Title: Gallus gallus CDC37L1 – CDC37_M domain-containing protein

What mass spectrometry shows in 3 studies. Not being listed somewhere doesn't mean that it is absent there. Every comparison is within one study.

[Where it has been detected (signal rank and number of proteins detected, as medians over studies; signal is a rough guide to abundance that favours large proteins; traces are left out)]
  chondrogenic micromass culture | no. 3700 of 5900 (1 study)
  midbrain | no. 3900 of 5800 (1 study)

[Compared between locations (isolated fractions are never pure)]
  migrasomes (collagen) vs cell body — Gallus gallus embryo cells — 1.4x lower (n=3)